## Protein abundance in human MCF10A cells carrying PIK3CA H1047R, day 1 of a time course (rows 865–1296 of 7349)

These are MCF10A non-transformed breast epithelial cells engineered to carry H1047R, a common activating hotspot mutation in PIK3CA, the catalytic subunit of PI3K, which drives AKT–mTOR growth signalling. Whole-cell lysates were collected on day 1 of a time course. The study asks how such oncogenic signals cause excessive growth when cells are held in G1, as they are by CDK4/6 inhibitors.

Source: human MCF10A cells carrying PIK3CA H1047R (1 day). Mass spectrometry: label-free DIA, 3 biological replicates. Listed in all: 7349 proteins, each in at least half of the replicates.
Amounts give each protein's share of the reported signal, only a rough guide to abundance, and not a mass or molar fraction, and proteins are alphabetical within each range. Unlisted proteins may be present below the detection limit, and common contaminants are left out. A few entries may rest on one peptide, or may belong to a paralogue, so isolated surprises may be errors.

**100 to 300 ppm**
Gene name	Accession	Description
A0A096LPI6	A0A096LPI6	Utp12 domain-containing protein
ABCF2	Q9UG63	ATP-binding cassette sub-family F member 2
ABRACL	Q9P1F3	Costars family protein ABRACL
ACBD3	Q9H3P7	Golgi resident protein GCP60
ACO1	P21399	Cytoplasmic aconitate hydratase
ACOT9	Q9Y305	Acyl-coenzyme A thioesterase 9, mitochondrial
ACP1	P24666	Low molecular weight phosphotyrosine protein phosphatase
ACSL1	P33121	Long-chain-fatty-acid--CoA ligase 1
ACSL4	O60488	Long-chain-fatty-acid--CoA ligase 4
ACTA1	P68133	Actin, alpha skeletal muscle
ACTA2	P62736	Actin, aortic smooth muscle
ADSL	P30566	Adenylosuccinate lyase
AFDN	P55196	Afadin
AIFM1	O95831	Apoptosis-inducing factor 1, mitochondrial
AKR1B1	P15121	Aldo-keto reductase family 1 member B1
AKR1C1	Q04828	Aldo-keto reductase family 1 member C1
AKR1C2	P52895	Aldo-keto reductase family 1 member C2
ALDH1A3	P47895	Retinaldehyde dehydrogenase 3
ALDH1B1	P30837	Aldehyde dehydrogenase X, mitochondrial
ALYREF	Q86V81	THO complex subunit 4
ANP32B	Q92688	Acidic leucine-rich nuclear phosphoprotein 32 family member B
ANXA7	P20073	Annexin A7
AP1G1	O43747	AP-1 complex subunit gamma-1
AP1M2	Q9Y6Q5	AP-1 complex subunit mu-2
AP2A1	O95782	AP-2 complex subunit alpha-1
AP2A2	O94973	AP-2 complex subunit alpha-2
AP2M1	Q96CW1	AP-2 complex subunit mu
AP3D1	O14617	AP-3 complex subunit delta-1
APMAP	Q9HDC9	Adipocyte plasma membrane-associated protein
ARHGEF1	Q92888	Rho guanine nucleotide exchange factor 1
ARL6IP5	O75915	PRA1 family protein 3
ARPC5	O15511	Actin-related protein 2/3 complex subunit 5
ARPP19	P56211	cAMP-regulated phosphoprotein 19
ASPH	Q12797	Aspartyl/asparaginyl beta-hydroxylase
ATP5F1D	P30049	ATP synthase F(1) complex subunit delta, mitochondrial
ATP5ME	P56385	ATP synthase F(0) complex subunit e, mitochondrial
ATP5MF-PTCD1	G3V325	ATP5MF-PTCD1 readthrough
ATP5PF	P18859	ATP synthase peripheral stalk subunit F6, mitochondrial
ATXN10	Q9UBB4	Ataxin-10
ATXN2L	Q8WWM7	Ataxin-2-like protein
BAG6	P46379	Large proline-rich protein BAG6
BANF1	O75531	Barrier-to-autointegration factor
BASP1	P80723	Brain acid soluble protein 1
BCCIP	Q9P287	BRCA2 and CDKN1A-interacting protein
BID	P55957	BH3-interacting domain death agonist
BLVRB	P30043	Flavin reductase (NADPH)
BOLA2	Q9H3K6	BolA-like protein 2
BOP1	Q14137	Ribosome biogenesis protein BOP1
BRIX1	Q8TDN6	Ribosome biogenesis protein BRX1 homolog
CAP2	P40123	Adenylyl cyclase-associated protein 2
CAT	P04040	Catalase
CCDC93	Q567U6	Coiled-coil domain-containing protein 93
CD109	Q6YHK3	CD109 antigen
CD44	P16070	CD44 antigen
CDH1	P12830	Cadherin-1
CHD4	Q14839	Chromodomain-helicase-DNA-binding protein 4
CLIC4	Q9Y696	Chloride intracellular channel protein 4
CLINT1	Q14677	Clathrin interactor 1
CLPX	O76031	ATP-dependent clpX-like chaperone, mitochondrial
CNN2	Q99439	Calponin-2
CNOT1	A5YKK6	CCR4-NOT transcription complex subunit 1
COL17A1	Q9UMD9	Collagen alpha-1(XVII) chain
COLGALT1	Q8NBJ5	Procollagen galactosyltransferase 1
COMT	P21964	Catechol O-methyltransferase
COPE	O14579	Coatomer subunit epsilon
COPS2	P61201	COP9 signalosome complex subunit 2
COPZ1	P61923	Coatomer subunit zeta-1
CORO1B	Q9BR76	Coronin-1B
CORO1C	Q9ULV4	Coronin-1C
CPT1A	P50416	Carnitine O-palmitoyltransferase 1, liver isoform
CSNK1A1	P48729	Casein kinase I isoform alpha
CSNK2A1	P68400	Casein kinase II subunit alpha
CTBP1	Q13363	C-terminal-binding protein 1
CTDP1	Q9Y5B0	RNA polymerase II subunit A C-terminal domain phosphatase
CTNNBL1	Q8WYA6	Beta-catenin-like protein 1
CTSB	P07858	Cathepsin B
CTSC	P53634	Dipeptidyl peptidase 1
CUL2	Q13617	Cullin-2
CUL4B	Q13620	Cullin-4B
CYB5R1	Q9UHQ9	NADH-cytochrome b5 reductase 1
CYC1	P08574	Cytochrome c1, heme protein, mitochondrial
DARS2	Q6PI48	Aspartate--tRNA ligase, mitochondrial
DBNL	Q9UJU6	Drebrin-like protein
DCUN1D5	Q9BTE7	DCN1-like protein 5
DDX18	Q9NVP1	ATP-dependent RNA helicase DDX18
DDX19A	Q9NUU7	ATP-dependent RNA helicase DDX19A
DDX42	Q86XP3	ATP-dependent RNA helicase DDX42
DDX46	Q7L014	Probable ATP-dependent RNA helicase DDX46
DDX50	Q9BQ39	ATP-dependent RNA helicase DDX50
DDX6	P26196	Probable ATP-dependent RNA helicase DDX6
DHRS4	Q9BTZ2	Dehydrogenase/reductase SDR family member 4
DHX29	Q7Z478	ATP-dependent RNA helicase DHX29
DIS3	Q9Y2L1	Exosome complex exonuclease RRP44
DKC1	O60832	H/ACA ribonucleoprotein complex subunit DKC1
DNAJB1	P25685	DnaJ homolog subfamily B member 1
DNAJC11	Q9NVH1	DnaJ homolog subfamily C member 11
DNAJC13	O75165	DnaJ homolog subfamily C member 13
DNAJC3	Q13217	DnaJ homolog subfamily C member 3
DNAJC7	Q99615	DnaJ homolog subfamily C member 7
DYNC1I2	Q13409	Cytoplasmic dynein 1 intermediate chain 2
DYNC1LI1	Q9Y6G9	Cytoplasmic dynein 1 light intermediate chain 1
DYNC1LI2	O43237	Cytoplasmic dynein 1 light intermediate chain 2
ECHS1	P30084	Enoyl-CoA hydratase, mitochondrial
EDC4	Q6P2E9	Enhancer of mRNA-decapping protein 4
EFHD2	Q96C19	EF-hand domain-containing protein D2
EGFR	P00533	Epidermal growth factor receptor
EIF1	P41567	Eukaryotic translation initiation factor 1
EIF2AK2	P19525	Interferon-induced, double-stranded RNA-activated protein kinase
EIF3J	O75822	Eukaryotic translation initiation factor 3 subunit J
EIF4E	P06730	Eukaryotic translation initiation factor 4E
EIF5	P55010	Eukaryotic translation initiation factor 5
ELOB	Q15370	Elongin-B
ELOC	Q15369	Elongin-C
ELP1	O95163	Elongator complex protein 1
ELP4	G5E9D4	Elongator complex protein 4
EPHA2	P29317	Ephrin type-A receptor 2
EPHX1	P07099	Epoxide hydrolase 1
ERH	P84090	Enhancer of rudimentary homolog
EWSR1	Q01844	RNA-binding protein EWS
F11R	Q9Y624	Junctional adhesion molecule A
FAF2	Q96CS3	FAS-associated factor 2
FAM120A	Q9NZB2	Constitutive coactivator of PPAR-gamma-like protein 1
FAM83H	A0A494C1T9	Protein FAM83H
FKBP15	Q5T1M5	FK506-binding protein 15
FKBP3	Q00688	Peptidyl-prolyl cis-trans isomerase FKBP3
FTSJ3	Q8IY81	pre-rRNA 2'-O-ribose RNA methyltransferase FTSJ3
FUBP3	Q96I24	Far upstream element-binding protein 3
FXR1	P51114	RNA-binding protein FXR1
G3BP2	Q9UN86	Ras GTPase-activating protein-binding protein 2
GALNT2	Q10471	Polypeptide N-acetylgalactosaminyltransferase 2
GAPVD1	Q14C86	GTPase-activating protein and VPS9 domain-containing protein 1
GBE1	Q04446	1,4-alpha-glucan-branching enzyme
GBF1	Q92538	Golgi-specific brefeldin A-resistance guanine nucleotide exchange factor 1
GBP1	P32455	Guanylate-binding protein 1
GET3	O43681	ATPase GET3
GFM1	Q96RP9	Elongation factor G, mitochondrial
GIPC1	O14908	PDZ domain-containing protein GIPC1
GIT1	Q9Y2X7	ARF GTPase-activating protein GIT1
GLUD1	P00367	Glutamate dehydrogenase 1, mitochondrial
GNAI2	P04899	Guanine nucleotide-binding protein G(i) subunit alpha-2
GNL3	Q9BVP2	Guanine nucleotide-binding protein-like 3
GOLGB1	Q14789	Golgin subfamily B member 1
GSN	P06396	Gelsolin
GSS	P48637	Glutathione synthetase
GSTK1	Q9Y2Q3	Glutathione S-transferase kappa 1
H3-7	Q5TEC6	Histone H3-7
HEATR1	Q9H583	HEAT repeat-containing protein 1
HERC4	Q5GLZ8	Probable E3 ubiquitin-protein ligase HERC4
HM13	Q8TCT9	Signal peptide peptidase
HNRNPA0	Q13151	Heterogeneous nuclear ribonucleoprotein A0
HNRNPH3	P31942	Heterogeneous nuclear ribonucleoprotein H3
HPCAL1	P37235	Hippocalcin-like protein 1
HPRT1	P00492	Hypoxanthine-guanine phosphoribosyltransferase
HSPA1L	P34931	Heat shock 70 kDa protein 1-like
IDH3A	P50213	Isocitrate dehydrogenase [NAD] subunit alpha, mitochondrial
IDH3B	O43837	Isocitrate dehydrogenase [NAD] subunit beta, mitochondrial
IDI1	Q13907	Isopentenyl-diphosphate Delta-isomerase 1
IMPDH1	P20839	Inosine-5'-monophosphate dehydrogenase 1
INF2	Q27J81	Inverted formin-2
IPO9	Q96P70	Importin-9
ITGAV	P06756	Integrin alpha-V
ITGB6	P18564	Integrin beta-6
ITPR3	Q14573	Inositol 1,4,5-trisphosphate-gated calcium channel ITPR3
KLC1	G3V3H3	Kinesin light chain
KYNU	Q16719	Kynureninase
LAMP2	P13473	Lysosome-associated membrane glycoprotein 2
LBR	Q14739	Delta(14)-sterol reductase LBR
LDLR	P01130	Low-density lipoprotein receptor
LONP1	K7EKE6	Lon protease homolog, mitochondrial
LYAR	Q9NX58	Cell growth-regulating nucleolar protein
LYPLA2	O95372	Acyl-protein thioesterase 2
MAP4K4	O95819	Mitogen-activated protein kinase kinase kinase kinase 4
MAPK1	P28482	Mitogen-activated protein kinase 1
MARCKS	P29966	Myristoylated alanine-rich C-kinase substrate
MAT2B	Q9NZL9	Methionine adenosyltransferase 2 subunit beta
MCM2	P49736	DNA replication licensing factor MCM2
MCM3	P25205	DNA replication licensing factor MCM3
MCM4	P33991	DNA replication licensing factor MCM4
MCM5	P33992	DNA replication licensing factor MCM5
MCM6	Q14566	DNA replication licensing factor MCM6
MCM7	P33993	DNA replication licensing factor MCM7
ME2	P23368	NAD-dependent malic enzyme, mitochondrial
MISP	Q8IVT2	Mitotic interactor and substrate of PLK1
MRE11	P49959	Double-strand break repair protein MRE11
MRPL12	P52815	Large ribosomal subunit protein bL12m
MRPS22	P82650	Small ribosomal subunit protein mS22
MRTO4	Q9UKD2	mRNA turnover protein 4 homolog
MTA2	O94776	Metastasis-associated protein MTA2
MTCH2	Q9Y6C9	Mitochondrial carrier homolog 2
MTDH	Q86UE4	Protein LYRIC
MTREX	P42285	Exosome RNA helicase MTR4
MUTYH	Q9UIF7	Adenine DNA glycosylase
MVD	P53602	Diphosphomevalonate decarboxylase
MYH11	P35749	Myosin-11
MYH14	Q7Z406	Myosin-14
MYO1E	Q12965	Unconventional myosin-Ie
NAPA	P54920	Alpha-soluble NSF attachment protein
NASP	P49321	Nuclear autoantigenic sperm protein
NAXE	Q8NCW5	NAD(P)H-hydrate epimerase
NCKAP1	Q9Y2A7	Nck-associated protein 1
NCLN	Q969V3	BOS complex subunit NCLN
NDUFA9	Q16795	NADH dehydrogenase [ubiquinone] 1 alpha subcomplex subunit 9, mitochondrial
NDUFS2	O75306	NADH dehydrogenase [ubiquinone] iron-sulfur protein 2, mitochondrial
NDUFS3	O75489	NADH dehydrogenase [ubiquinone] iron-sulfur protein 3, mitochondrial
NENF	Q9UMX5	Neudesin
NHERF1	O14745	Na(+)/H(+) exchange regulatory cofactor NHE-RF1
NOLC1	A0A0A0MRM9	Nucleolar and coiled-body phosphoprotein 1
NOP58	Q9Y2X3	Nucleolar protein 58
NRDC	O43847	Nardilysin
NSFL1C	Q9UNZ2	NSFL1 cofactor p47
NUCB1	Q02818	Nucleobindin-1
NUDCD1	Q96RS6	NudC domain-containing protein 1
NUDT21	O43809	Cleavage and polyadenylation specificity factor subunit 5
NUDT5	Q9UKK9	ADP-sugar pyrophosphatase
NUP205	Q92621	Nuclear pore complex protein Nup205
NUP214	P35658	Nuclear pore complex protein Nup214
OCIAD2	Q56VL3	OCIA domain-containing protein 2
OPA1	O60313	Dynamin-like GTPase OPA1, mitochondrial
P4HA2	O15460	Prolyl 4-hydroxylase subunit alpha-2
PAFAH1B1	P43034	Platelet-activating factor acetylhydrolase IB subunit beta
PAFAH1B3	Q15102	Platelet-activating factor acetylhydrolase IB subunit alpha1
PAPSS1	O43252	Bifunctional 3'-phosphoadenosine 5'-phosphosulfate synthase 1
PDAP1	Q13442	28 kDa heat- and acid-stable phosphoprotein
PDCD10	Q9BUL8	Programmed cell death protein 10
PDHA1	P08559	Pyruvate dehydrogenase E1 component subunit alpha, somatic form, mitochondrial
PDLIM7	Q9NR12	PDZ and LIM domain protein 7
PDS5A	Q29RF7	Sister chromatid cohesion protein PDS5 homolog A
PDXDC1	Q6P996	Pyridoxal-dependent decarboxylase domain-containing protein 1
PES1	O00541	Pescadillo homolog
PFDN1	O60925	Prefoldin subunit 1
PGAM5	Q96HS1	Serine/threonine-protein phosphatase PGAM5, mitochondrial
PGLS	O95336	6-phosphogluconolactonase
PITPNB	P48739	Phosphatidylinositol transfer protein beta isoform
PLCB3	Q01970	1-phosphatidylinositol 4,5-bisphosphate phosphodiesterase beta-3
PLOD1	Q02809	Procollagen-lysine,2-oxoglutarate 5-dioxygenase 1
PMPCA	Q10713	Mitochondrial-processing peptidase subunit alpha
PMPCB	O75439	Mitochondrial-processing peptidase subunit beta
PNN	Q9H307	Pinin
POLR2B	P30876	DNA-directed RNA polymerase II subunit RPB2
POP1	Q99575	Ribonucleases P/MRP protein subunit POP1
POR	P16435	NADPH--cytochrome P450 reductase
PPA2	Q9H2U2	Inorganic pyrophosphatase 2, mitochondrial
PPID	Q08752	Peptidyl-prolyl cis-trans isomerase D
PPIF	P30405	Peptidyl-prolyl cis-trans isomerase F, mitochondrial
PPP1R13L	Q8WUF5	RelA-associated inhibitor
PPP2R2A	P63151	Serine/threonine-protein phosphatase 2A 55 kDa regulatory subunit B alpha isoform
PRKAR2A	P13861	cAMP-dependent protein kinase type II-alpha regulatory subunit
PRRC1	Q96M27	Protein PRRC1
PSMB4	P28070	Proteasome subunit beta type-4
PSMB7	Q99436	Proteasome subunit beta type-7
PSMD4	P55036	26S proteasome non-ATPase regulatory subunit 4
PSMD5	Q16401	26S proteasome non-ATPase regulatory subunit 5
PTPN11	Q06124	Tyrosine-protein phosphatase non-receptor type 11
PXN	A0A1B0GTU4	Paxillin
QDPR	P09417	Dihydropteridine reductase
RAB10	P61026	Ras-related protein Rab-10
RAB3GAP2	Q9H2M9	Rab3 GTPase-activating protein non-catalytic subunit
RABGAP1L	Q5R372	Rab GTPase-activating protein 1-like
RABGGTA	Q92696	Geranylgeranyl transferase type-2 subunit alpha
RALB	P11234	Ras-related protein Ral-B
RAP1GDS1	P52306	Rap1 GTPase-GDP dissociation stimulator 1
RCC2	Q9P258	Protein RCC2
RNPS1	Q15287	RNA-binding protein with serine-rich domain 1
RO60	P10155	RNA-binding protein RO60
RPL26	P61254	Large ribosomal subunit protein uL24
RPL39/RPL39P5	P62891	Large ribosomal subunit protein eL39
RPS27	P42677	Small ribosomal subunit protein eS27
RPS27L	Q71UM5	Ribosomal protein eS27-like
RPS29	P62273	Small ribosomal subunit protein uS14
RPS6KA1	Q15418	Ribosomal protein S6 kinase alpha-1
RRAS2	P62070	Ras-related protein R-Ras2
RRP12	Q5JTH9	RRP12-like protein
RSU1	Q15404	Ras suppressor protein 1
RUFY1	Q96T51	RUN and FYVE domain-containing protein 1
SACM1L	Q9NTJ5	Phosphatidylinositol-3-phosphatase SAC1
SAR1A	Q9NR31	Small COPII coat GTPase SAR1A
SARNP	P82979	SAP domain-containing ribonucleoprotein
SCFD1	Q8WVM8	Sec1 family domain-containing protein 1
SCP2	P22307	Sterol carrier protein 2
SDCBP	O00560	Syntenin-1
SDHA	P31040	Succinate dehydrogenase [ubiquinone] flavoprotein subunit, mitochondrial
SDHB	P21912	Succinate dehydrogenase [ubiquinone] iron-sulfur subunit, mitochondrial
SEC14L2	O76054	SEC14-like protein 2
SEC16A	O15027	Protein transport protein Sec16A
SEC23A	Q15436	Protein transport protein Sec23A
SEC24A	O95486	Protein transport protein Sec24A
SEC61A1	P61619	Protein transport protein Sec61 subunit alpha isoform 1
SEC61G	P60059	Protein transport protein Sec61 subunit gamma
SEC63	Q9UGP8	Translocation protein SEC63 homolog
SEPTIN11	Q9NVA2	Septin-11
SERPINB6	P35237	Serpin B6
SF3A3	Q12874	Splicing factor 3A subunit 3
SH3KBP1	Q96B97	SH3 domain-containing kinase-binding protein 1
SKIC3	Q6PGP7	Superkiller complex protein 3
SLC25A11	Q02978	Mitochondrial 2-oxoglutarate/malate carrier protein
SLC4A1AP	Q9BWU0	Kanadaptin
SMARCA5	O60264	SWI/SNF-related matrix-associated actin-dependent regulator of chromatin subfamily A member 5
SMC2	O95347	Structural maintenance of chromosomes protein 2
SMC3	Q9UQE7	Structural maintenance of chromosomes protein 3
SNRPA1	P09661	U2 small nuclear ribonucleoprotein A'
SNRPD1	P62314	Small nuclear ribonucleoprotein Sm D1
SNRPE	P62304	Small nuclear ribonucleoprotein E
SOD2	P04179	Superoxide dismutase [Mn], mitochondrial
SRI	P30626	Sorcin
SRP14	P37108	Signal recognition particle 14 kDa protein
SRP68	Q9UHB9	Signal recognition particle subunit SRP68
SRP72	O76094	Signal recognition particle subunit SRP72
SRSF2	Q01130	Serine/arginine-rich splicing factor 2
SRSF4	Q08170	Serine/arginine-rich splicing factor 4
STAT3	A0A7I2V2G1	Signal transducer and activator of transcription 3
STK10	O94804	Serine/threonine-protein kinase 10
STK24	B4DR80	Serine/threonine-protein kinase 24
STMN1	P16949	Stathmin
STOML2	Q9UJZ1	Stomatin-like protein 2, mitochondrial
STT3A	P46977	Dolichyl-diphosphooligosaccharide--protein glycosyltransferase subunit STT3A
SUCLG2	Q96I99	Succinate--CoA ligase [GDP-forming] subunit beta, mitochondrial
SUGT1	Q9Y2Z0	Protein SGT1 homolog
TCERG1	O14776	Transcription elongation regulator 1
TES	Q9UGI8	Testin
THRAP3	Q9Y2W1	Thyroid hormone receptor-associated protein 3
TMED2	Q15363	Transmembrane emp24 domain-containing protein 2
TMED9	Q9BVK6	Transmembrane emp24 domain-containing protein 9
TMEM43	Q9BTV4	Transmembrane protein 43
TOMM22	Q9NS69	Mitochondrial import receptor subunit TOM22 homolog
TOMM34	Q15785	Mitochondrial import receptor subunit TOM34
TOMM40	O96008	Mitochondrial import receptor subunit TOM40 homolog
TOMM70	O94826	Mitochondrial import receptor subunit TOM70
TP53I3	Q53FA7	Quinone oxidoreductase PIG3
TPP2	P29144	Tripeptidyl-peptidase 2
TSN	Q15631	Translin
TTLL12	Q14166	Tubulin--tyrosine ligase-like protein 12
TWF2	Q6IBS0	Twinfilin-2
TXNDC12	O95881	Thioredoxin domain-containing protein 12
TXNL1	O43396	Thioredoxin-like protein 1
U2SURP	O15042	U2 snRNP-associated SURP motif-containing protein
UAP1L1	Q3KQV9	UDP-N-acetylhexosamine pyrophosphorylase-like protein 1
UBE2I	H3BQQ9	SUMO-conjugating enzyme UBC9
UCHL3	P15374	Ubiquitin carboxyl-terminal hydrolase isozyme L3
UFM1	P61960	Ubiquitin-fold modifier 1
UMPS	P11172	Uridine 5'-monophosphate synthase
UQCRB	P14927	Cytochrome b-c1 complex subunit 7
USP7	Q93009	Ubiquitin carboxyl-terminal hydrolase 7
USP9X	Q93008	Ubiquitin carboxyl-terminal hydrolase 9X
UTP20	O75691	Small subunit processome component 20 homolog
VASP	P50552	Vasodilator-stimulated phosphoprotein
VDAC3	Q9Y277	Non-selective voltage-gated ion channel VDAC3
VPS26A	O75436	Vacuolar protein sorting-associated protein 26A
VPS29	Q9UBQ0	Vacuolar protein sorting-associated protein 29
XRN2	Q9H0D6	5'-3' exoribonuclease 2
ZC3H7A	Q8IWR0	Zinc finger CCCH domain-containing protein 7A

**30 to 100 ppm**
Gene	Accession	Name
ACADM	P11310	Medium-chain specific acyl-CoA dehydrogenase, mitochondrial
ACIN1	S4R3H4	Apoptotic chromatin condensation inducer in the nucleus
ADK	P55263	Adenosine kinase
AFG3L2	Q9Y4W6	Mitochondrial inner membrane m-AAA protease component AFG3L2
ANGPTL4	Q9BY76	Angiopoietin-related protein 4
ANKHD1	Q8IWZ3	Ankyrin repeat and KH domain-containing protein 1
ANP32A	P39687	Acidic leucine-rich nuclear phosphoprotein 32 family member A
ARHGEF2	Q92974	Rho guanine nucleotide exchange factor 2
ATP5MG	O75964	ATP synthase F(0) complex subunit g, mitochondrial
ATP6V1E1	P36543	V-type proton ATPase subunit E 1
BUB3	O43684	Mitotic checkpoint protein BUB3
CASP8	Q14790	Caspase-8
CC2D1A	Q6P1N0	Coiled-coil and C2 domain-containing protein 1A
CLIP1	P30622	CAP-Gly domain-containing linker protein 1
COPS4	Q9BT78	COP9 signalosome complex subunit 4
CYP51A1	Q16850	Lanosterol 14-alpha demethylase
DAP3	P51398	Small ribosomal subunit protein mS29
DDAH2	O95865	Putative hydrolase DDAH2
DDX27	Q96GQ7	Probable ATP-dependent RNA helicase DDX27
DNAJA2	O60884	DnaJ homolog subfamily A member 2
DOCK5	Q9H7D0	Dedicator of cytokinesis protein 5
EBNA1BP2	Q99848	Probable rRNA-processing protein EBP2
ECH1	Q13011	Delta(3,5)-Delta(2,4)-dienoyl-CoA isomerase, mitochondrial
EEF1E1	O43324	Eukaryotic translation elongation factor 1 epsilon-1
EIF3K	Q9UBQ5	Eukaryotic translation initiation factor 3 subunit K
GLOD4	Q9HC38	Glyoxalase domain-containing protein 4
GNB1	P62873	Guanine nucleotide-binding protein G(I)/G(S)/G(T) subunit beta-1
GOLGA2	Q08379	Golgin subfamily A member 2
GOLGA3	Q08378	Golgin subfamily A member 3
GPS1	Q13098	COP9 signalosome complex subunit 1
GRHPR	Q9UBQ7	Glyoxylate reductase/hydroxypyruvate reductase
H2AZ1/H2AZ2	P0C0S5	Histone H2A.Z
HEXB	P07686	Beta-hexosaminidase subunit beta
HP1BP3	Q5SSJ5	Heterochromatin protein 1-binding protein 3
IDH2	P48735	Isocitrate dehydrogenase [NADP], mitochondrial
IRF2BPL	Q9H1B7	Probable E3 ubiquitin-protein ligase IRF2BPL
LUZP1	Q86V48	Leucine zipper protein 1
MCTS1	Q9ULC4	Malignant T-cell-amplified sequence 1
MYDGF	Q969H8	Myeloid-derived growth factor
MYO6	A0A0A0MRM8	Unconventional myosin-6
NIT2	Q9NQR4	Omega-amidase NIT2
NUP98	P52948	Nuclear pore complex protein Nup98-Nup96
OXA1L	Q15070	Mitochondrial inner membrane protein OXA1L
OXSR1	O95747	Serine/threonine-protein kinase OSR1
PDCD6	O75340	Programmed cell death protein 6
PEA15	Q15121	Astrocytic phosphoprotein PEA-15
PFDN5	Q99471	Prefoldin subunit 5
PFKL	P17858	ATP-dependent 6-phosphofructokinase, liver type
PLEKHA1	Q9HB21	Pleckstrin homology domain-containing family A member 1
POLR1C	O15160	DNA-directed RNA polymerases I and III subunit RPAC1
PRPS1	P60891	Ribose-phosphate pyrophosphokinase 1
PSAP	P07602	Prosaposin
RAD23A	P54725	UV excision repair protein RAD23 homolog A
RBM39	Q14498	RNA-binding protein 39
SEC22B	O75396	Vesicle-trafficking protein SEC22b
SERPINB8	P50452	Serpin B8
SHC1	P29353	SHC-transforming protein 1
SLIRP	Q9GZT3	SRA stem-loop-interacting RNA-binding protein, mitochondrial
SMARCA4	P51532	SWI/SNF-related matrix-associated actin-dependent regulator of chromatin subfamily A member 4
SMS	P52788	Spermine synthase
SNRPGP15/SNRPG	A8MWD9	Putative small nuclear ribonucleoprotein G-like protein 15
SPCS2	Q15005	Signal peptidase complex subunit 2
SQLE	Q14534	Squalene monooxygenase
SRP54	P61011	Signal recognition particle subunit SRP54
SRPRB	Q9Y5M8	Signal recognition particle receptor subunit beta
SRRT	Q9BXP5	Serrate RNA effector molecule homolog
SRSF10	O75494	Serine/arginine-rich splicing factor 10
SUCLG1	P53597	Succinate--CoA ligase [ADP/GDP-forming] subunit alpha, mitochondrial
SURF4	O15260	Surfeit locus protein 4
SYNE2	Q8WXH0	Nesprin-2
TRA2B	P62995	Transformer-2 protein homolog beta
TRIM16	O95361	Tripartite motif-containing protein 16
TRIP12	Q14669	E3 ubiquitin-protein ligase TRIP12
TSR1	Q2NL82	Pre-rRNA-processing protein TSR1 homolog
TTC1	Q99614	Tetratricopeptide repeat protein 1
UFD1	Q92890	Ubiquitin recognition factor in ER-associated degradation protein 1
UGDH	O60701	UDP-glucose 6-dehydrogenase
UPP1	Q16831	Uridine phosphorylase 1
USP10	Q14694	Ubiquitin carboxyl-terminal hydrolase 10
VTA1	Q9NP79	Vacuolar protein sorting-associated protein VTA1 homolog
XPOT	O43592	Exportin-T
ZMPSTE24	O75844	CAAX prenyl protease 1 homolog